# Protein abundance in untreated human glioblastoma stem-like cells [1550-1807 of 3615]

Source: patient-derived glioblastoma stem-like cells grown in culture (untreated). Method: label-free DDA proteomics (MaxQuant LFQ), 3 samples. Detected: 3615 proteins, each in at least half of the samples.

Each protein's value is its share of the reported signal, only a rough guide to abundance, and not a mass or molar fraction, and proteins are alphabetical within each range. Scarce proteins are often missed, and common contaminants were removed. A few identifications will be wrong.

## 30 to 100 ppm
gene	protein_id	description
ABHD11	Q8NFV4	sn-1-specific diacylglycerol lipase ABHD11
ACAA1	P09110	3-ketoacyl-CoA thiolase, peroxisomal
ACADVL	P49748	Very long-chain specific acyl-CoA dehydrogenase, mitochondrial
ACOX1	Q15067	Peroxisomal acyl-coenzyme A oxidase 1
ACSF2	Q96CM8	Medium-chain acyl-CoA ligase ACSF2, mitochondrial
ACSL1	P33121	Long-chain-fatty-acid--CoA ligase 1
ADAR	P55265	Double-stranded RNA-specific adenosine deaminase
ADI1	Q9BV57	Acireductone dioxygenase
ADRM1	Q16186	Proteasomal ubiquitin receptor ADRM1
AFAP1L2	Q8N4X5	Actin filament-associated protein 1-like 2
AFG3L2	Q9Y4W6	Mitochondrial inner membrane m-AAA protease component AFG3L2
AGPAT5	Q9NUQ2	1-acyl-sn-glycerol-3-phosphate acyltransferase epsilon
AHCYL1/AHCYL2	O43865	S-adenosylhomocysteine hydrolase-like protein 1
AIP	O00170	AH receptor-interacting protein
ALDH3A2	P51648	Aldehyde dehydrogenase family 3 member A2
ALDH6A1	Q02252	Methylmalonate-semialdehyde/malonate-semialdehyde dehydrogenase [acylating], mitochondrial
AP1M1	Q9BXS5	AP-1 complex subunit mu-1
AP2B1	P63010	AP-2 complex subunit beta
ARCN1	P48444	Coatomer subunit delta
ARMT1	Q9H993	Damage-control phosphatase ARMT1
ATL3	Q6DD88	Atlastin-3
ATP6V0D1	P61421	V-type proton ATPase subunit d 1
ATP6V1C1	P21283	V-type proton ATPase subunit C 1
ATP6V1F	Q16864	V-type proton ATPase subunit F
CBX1	P83916	Chromobox protein homolog 1
CFAP20	Q9Y6A4	Cilia- and flagella-associated protein 20
CIAO2B	Q9Y3D0	Cytosolic iron-sulfur assembly component 2B
CLPP	Q16740	ATP-dependent Clp protease proteolytic subunit, mitochondrial
CLPTM1L	Q96KA5	Lipid scramblase CLPTM1L
CLPX	O76031	ATP-dependent clpX-like chaperone, mitochondrial
COL11A1	P12107	Collagen alpha-1(XI) chain
COPB2	P35606	Coatomer subunit beta'
COPG1	Q9Y678	Coatomer subunit gamma-1
COPS6	Q7L5N1	COP9 signalosome complex subunit 6
COPS7A	Q9UBW8	COP9 signalosome complex subunit 7a
CROCC	Q5TZA2	Rootletin
CSNK2A2	P19784	Casein kinase II subunit alpha'
CSTF3	Q12996	Cleavage stimulation factor subunit 3
CTBP2	P56545	C-terminal-binding protein 2
CTNNA1	P35221	Catenin alpha-1
CUL4A	Q13619	Cullin-4A
CYFIP1/CYFIP2	Q7L576	Cytoplasmic FMR1-interacting protein 1
DARS2	Q6PI48	Aspartate--tRNA ligase, mitochondrial
DDRGK1	Q96HY6	DDRGK domain-containing protein 1
DDX23	Q9BUQ8	Probable ATP-dependent RNA helicase DDX23
DDX42	Q86XP3	ATP-dependent RNA helicase DDX42
DDX54	Q8TDD1	ATP-dependent RNA helicase DDX54
DHX36	Q9H2U1	ATP-dependent DNA/RNA helicase DHX36
DIP2B	Q9P265	Disco-interacting protein 2 homolog B
DNAJB1	P25685	DnaJ homolog subfamily B member 1
DNAJC7	Q99615	DnaJ homolog subfamily C member 7
DNAJC9	Q8WXX5	DnaJ homolog subfamily C member 9
DNTTIP2	Q5QJE6	Deoxynucleotidyltransferase terminal-interacting protein 2
DPM1	O60762	Dolichol-phosphate mannosyltransferase subunit 1
ECH1	Q13011	Delta(3,5)-Delta(2,4)-dienoyl-CoA isomerase, mitochondrial
EEA1	Q15075	Early endosome antigen 1
EIF2A	Q9BY44	Eukaryotic translation initiation factor 2A
EIF2B2	P49770	Translation initiation factor eIF2B subunit beta
EIF4E2	O60573	Eukaryotic translation initiation factor 4E type 2
EIF4EBP2	Q13542	Eukaryotic translation initiation factor 4E-binding protein 2
ELAC2	Q9BQ52	Zinc phosphodiesterase ELAC protein 2
ENAH	A0A0U1RRM6	Protein enabled homolog
EPHX1	P07099	Epoxide hydrolase 1
EXOSC10	Q01780	Exosome complex component 10
EXOSC4	Q9NPD3	Exosome complex component RRP41
EXOSC7	Q15024	Exosome complex component RRP42
FAM161A	Q3B820	Protein FAM161A
FAM98B	Q52LJ0	Protein FAM98B
FANCI	Q9NVI1	Fanconi anemia group I protein
FERMT1	Q9BQL6	Fermitin family homolog 1
FLOT1	O75955	Flotillin-1
FTSJ3	Q8IY81	pre-rRNA 2'-O-ribose RNA methyltransferase FTSJ3
GADD45GIP1	Q8TAE8	Large ribosomal subunit protein mL64
GNG12	Q9UBI6	Guanine nucleotide-binding protein G(I)/G(S)/G(O) subunit gamma-12
GORASP2	Q9H8Y8	Golgi reassembly-stacking protein 2
GPM6A	P51674	Neuronal membrane glycoprotein M6-a
GRIPAP1	Q4V328	GRIP1-associated protein 1
GRN	P28799	Progranulin
GRWD1	Q9BQ67	Glutamate-rich WD repeat-containing protein 1
GSTK1	Q9Y2Q3	Glutathione S-transferase kappa 1
GSTZ1	O43708	Maleylacetoacetate isomerase
HCFC1	P51610	Host cell factor 1
HEBP1	Q9NRV9	Heme-binding protein 1
HIBCH	Q6NVY1	3-hydroxyisobutyryl-CoA hydrolase, mitochondrial
HNRNPLL	Q8WVV9	Heterogeneous nuclear ribonucleoprotein L-like
HTATSF1	O43719	17S U2 SnRNP complex component HTATSF1
INF2	Q27J81	Inverted formin-2
IPO9	Q96P70	Importin-9
KDM1A	O60341	Lysine-specific histone demethylase 1A
KIF21A	Q7Z4S6	Kinesin-like protein KIF21A
KIF2A	O00139	Kinesin-like protein KIF2A
KIF4A	O95239	Chromosome-associated kinesin KIF4A
KPNA3	O00505	Importin subunit alpha-4
LRP1	Q07954	Prolow-density lipoprotein receptor-related protein 1
LSM14B	Q9BX40	Protein LSM14 homolog B
LSM4	Q9Y4Z0	U6 snRNA-associated Sm-like protein LSm4
LSM7	Q9UK45	U6 snRNA-associated Sm-like protein LSm7
MBNL1/MBNL2	Q9NR56	Muscleblind-like protein 1
METAP2	P50579	Methionine aminopeptidase 2
MKI67	P46013	Proliferation marker protein Ki-67
MLIP	Q5VWP3	Muscular LMNA-interacting protein
MPHOSPH10	O00566	U3 small nucleolar ribonucleoprotein protein MPP10
MRM1	Q6IN84	rRNA methyltransferase 1, mitochondrial
MRPL10	Q7Z7H8	Large ribosomal subunit protein uL10m
MRPL13	Q9BYD1	Large ribosomal subunit protein uL13m
MRPL28	Q13084	Large ribosomal subunit protein bL28m
MRPL3	P09001	Large ribosomal subunit protein uL3m
MRPL37	Q9BZE1	Large ribosomal subunit protein mL37
MRPL38	Q96DV4	Large ribosomal subunit protein mL38
MRPL46	Q9H2W6	Large ribosomal subunit protein mL46
MRPL53	Q96EL3	Large ribosomal subunit protein mL53
MRPS18A	Q9NVS2	Large ribosomal subunit protein mL66
MRPS23	Q9Y3D9	Small ribosomal subunit protein mS23
MSI2	Q96DH6	RNA-binding protein Musashi homolog 2
MT-CO1	P00395	Cytochrome c oxidase subunit 1
MTA2	O94776	Metastasis-associated protein MTA2
MTHFD1L	Q6UB35	Monofunctional C1-tetrahydrofolate synthase, mitochondrial
MTX1	Q13505	Metaxin-1
MTX2	O75431	Metaxin-2
MYCBP	Q99417	c-Myc-binding protein
MYDGF	Q969H8	Myeloid-derived growth factor
MYEF2	Q9P2K5	Myelin expression factor 2
NAPA	P54920	Alpha-soluble NSF attachment protein
NCAPD2	Q15021	Condensin complex subunit 1
NCAPG	Q9BPX3	Condensin complex subunit 3
NCKAP1	Q9Y2A7	Nck-associated protein 1
NDUFA2	O43678	NADH dehydrogenase [ubiquinone] 1 alpha subcomplex subunit 2
NDUFA6	P56556	NADH dehydrogenase [ubiquinone] 1 alpha subcomplex subunit 6
NDUFB1	O75438	NADH dehydrogenase [ubiquinone] 1 beta subcomplex subunit 1
NDUFS6	O75380	NADH dehydrogenase [ubiquinone] iron-sulfur protein 6, mitochondrial
NIF3L1	Q9GZT8	NIF3-like protein 1
NOC4L	Q9BVI4	Nucleolar complex protein 4 homolog
NOP16	Q9Y3C1	Nucleolar protein 16
NRAS/HRAS	P01111	GTPase NRas
NSFL1C	Q9UNZ2	NSFL1 cofactor p47
NUBP2	Q9Y5Y2	Cytosolic Fe-S cluster assembly factor NUBP2
NUP107	P57740	Nuclear pore complex protein Nup107
NUP153	P49790	Nuclear pore complex protein Nup153
NUP210	Q8TEM1	Nuclear pore membrane glycoprotein 210
NUP35	Q8NFH5	Nucleoporin NUP35
OLIG2	Q13516	Oligodendrocyte transcription factor 2
OVCA2	Q8WZ82	Esterase OVCA2
PAPOLA	P51003	Poly(A) polymerase alpha
PCNP	Q8WW12	PEST proteolytic signal-containing nuclear protein
PCYOX1	Q9UHG3	Prenylcysteine oxidase 1
PDCD6IP	Q8WUM4	Programmed cell death 6-interacting protein
PDE12	Q6L8Q7	2',5'-phosphodiesterase 12
PEF1	Q9UBV8	Peflin
PEG10	Q86TG7	Retrotransposon-derived protein PEG10
PELO	Q9BRX2	Protein pelota homolog
PFKP	Q01813	ATP-dependent 6-phosphofructokinase, platelet type
PLIN3	O60664	Perilipin-3
PLOD2	O00469	Procollagen-lysine,2-oxoglutarate 5-dioxygenase 2
PM20D2	Q8IYS1	Xaa-Arg dipeptidase
PMP2	P02689	Myelin P2 protein
POLDIP3	Q9BY77	Polymerase delta-interacting protein 3
POLR1C	O15160	DNA-directed RNA polymerases I and III subunit RPAC1
POLR1E	Q9GZS1	DNA-directed RNA polymerase I subunit RPA49
POLR2B	P30876	DNA-directed RNA polymerase II subunit RPB2
POLR2L	P62875	DNA-directed RNA polymerases I, II, and III subunit RPABC5
PPIL1	Q9Y3C6	Peptidyl-prolyl cis-trans isomerase-like 1
PPIL3	Q9H2H8	Peptidyl-prolyl cis-trans isomerase-like 3
PPP1R12A	O14974	Protein phosphatase 1 regulatory subunit 12A
PPP1R7	Q15435	Protein phosphatase 1 regulatory subunit 7
PPP1R8	Q12972	Nuclear inhibitor of protein phosphatase 1
PPP2R5E	Q16537	Serine/threonine-protein phosphatase 2A 56 kDa regulatory subunit epsilon isoform
PRKCA	P17252	Protein kinase C alpha type
PRKRA	O75569	Interferon-inducible double-stranded RNA-dependent protein kinase activator A
PRPSAP2	O60256	Phosphoribosyl pyrophosphate synthase-associated protein 2
PRRC1	Q96M27	Protein PRRC1
PRRC2A	P48634	Protein PRRC2A
PTCD3	Q96EY7	Small ribosomal subunit protein mS39
PTK2	Q05397	Focal adhesion kinase 1
PUM1	Q14671	Pumilio homolog 1
PUM3	Q15397	Pumilio homolog 3
PYCR2	Q96C36	Pyrroline-5-carboxylate reductase 2
RAB9A	P51151	Ras-related protein Rab-9A
RAE1	P78406	mRNA export factor RAE1
RBM10	P98175	RNA-binding protein 10
RBM22	Q9NW64	Pre-mRNA-splicing factor RBM22
RDX	P35241	Radixin
RFC2	P35250	Replication factor C subunit 2
RIMOC1	A6NDU8	RAB7A-interacting MON1-CCZ1 complex subunit 1
RING1	Q06587	E3 ubiquitin-protein ligase RING1
RPF2	Q9H7B2	Ribosome production factor 2 homolog
RPL22L1	Q6P5R6	Ribosomal protein eL22-like
RPL26L1	Q9UNX3	Ribosomal protein uL24-like
RPL37A	P61513	Large ribosomal subunit protein eL43
RRM2	P31350	Ribonucleoside-diphosphate reductase subunit M2
RRP1	P56182	Ribosomal RNA processing protein 1 homolog A
RSU1	Q15404	Ras suppressor protein 1
SAMHD1	Q9Y3Z3	Deoxynucleoside triphosphate triphosphohydrolase SAMHD1
SAR1B	Q9Y6B6	Small COPII coat GTPase SAR1B
SBDS	Q9Y3A5	Ribosome maturation protein SBDS
SCD5	Q86SK9	Stearoyl-CoA desaturase 5
SCO1	O75880	Protein SCO1 homolog, mitochondrial
SELENBP1	Q13228	Methanethiol oxidase
SENP7	Q9BQF6	Sentrin-specific protease 7
SIRT2	Q8IXJ6	NAD-dependent protein deacetylase sirtuin-2
SLC27A1	Q6PCB7	Long-chain fatty acid transport protein 1
SLC35A4	L0R6Q1	SLC35A4 upstream open reading frame protein
SMARCC1	Q92922	SWI/SNF complex subunit SMARCC1
SMC4	Q9NTJ3	Structural maintenance of chromosomes protein 4
SNX2	O60749	Sorting nexin-2
SNX5	Q9Y5X3	Sorting nexin-5
SOAT1	P35610	Sterol O-acyltransferase 1
SPCS3	P61009	Signal peptidase complex subunit 3
SPEN	Q96T58	Msx2-interacting protein
SRP19	P09132	Signal recognition particle 19 kDa protein
SRR	Q9GZT4	Serine racemase
SSR3	Q9UNL2	Translocon-associated protein subunit gamma
STT3B	Q8TCJ2	Dolichyl-diphosphooligosaccharide--protein glycosyltransferase subunit STT3B
STX18	Q9P2W9	Syntaxin-18
SUCLA2	Q9P2R7	Succinate--CoA ligase [ADP-forming] subunit beta, mitochondrial
SYAP1	Q96A49	Synapse-associated protein 1
TBL1XR1	Q9BZK7	F-box-like/WD repeat-containing protein TBL1XR1
TBL2	Q9Y4P3	Transducin beta-like protein 2
TBL3	Q12788	Transducin beta-like protein 3
TBRG4	Q969Z0	FAST kinase domain-containing protein 4
TCOF1	Q13428	Treacle protein
TFAM	Q00059	Transcription factor A, mitochondrial
TIGAR	Q9NQ88	Fructose-2,6-bisphosphatase TIGAR
TIMM50	Q3ZCQ8	Mitochondrial import inner membrane translocase subunit TIM50
TIMM9	Q9Y5J7	Mitochondrial import inner membrane translocase subunit Tim9
TM9SF2	Q99805	Transmembrane 9 superfamily member 2
TM9SF3	Q9HD45	Transmembrane 9 superfamily member 3
TMA16	Q96EY4	Translation machinery-associated protein 16
TMED7	Q9Y3B3	Transmembrane emp24 domain-containing protein 7
TOMM40	O96008	Mitochondrial import receptor subunit TOM40 homolog
TOMM5	Q8N4H5	Mitochondrial import receptor subunit TOM5 homolog
TP53I11	E9PIK4	Tumor protein p53-inducible protein 11
TRA2A	Q13595	Transformer-2 protein homolog alpha
TRIR	Q9BQ61	Telomerase RNA component interacting RNase
TTN	Q8WZ42	Titin
TUBG1/TUBG2	P23258	Tubulin gamma-1 chain
TXNL1	O43396	Thioredoxin-like protein 1
UAP1L1	Q3KQV9	UDP-N-acetylhexosamine pyrophosphorylase-like protein 1
UBA2	Q9UBT2	SUMO-activating enzyme subunit 2
UBE2G1	P62253	Ubiquitin-conjugating enzyme E2 G1
UBE2G2	P60604	Ubiquitin-conjugating enzyme E2 G2
UBE2H	P62256	Ubiquitin-conjugating enzyme E2 H
UBE2V2	Q15819	Ubiquitin-conjugating enzyme E2 variant 2
UBXN1	Q04323	UBX domain-containing protein 1
UCHL3	P15374	Ubiquitin carboxyl-terminal hydrolase isozyme L3
USP10	Q14694	Ubiquitin carboxyl-terminal hydrolase 10
USP22	Q9UPT9	Ubiquitin carboxyl-terminal hydrolase 22
USP39	Q53GS9	Ubiquitin carboxyl-terminal hydrolase 39
USP7	Q93009	Ubiquitin carboxyl-terminal hydrolase 7
VAMP3/VAMP2	Q15836	Vesicle-associated membrane protein 3
VCL	P18206	Vinculin
VPS4A	Q9UN37	Vacuolar protein sorting-associated protein 4A
WDR43	Q15061	WD repeat-containing protein 43
WRN	Q14191	Bifunctional 3'-5' exonuclease/ATP-dependent helicase WRN
XPO7	Q9UIA9	Exportin-7
XPOT	O43592	Exportin-T
ZC3H15	Q8WU90	Zinc finger CCCH domain-containing protein 15
ZNF326	Q5BKZ1	DBIRD complex subunit ZNF326
ZNF438	Q7Z4V0	Zinc finger protein 438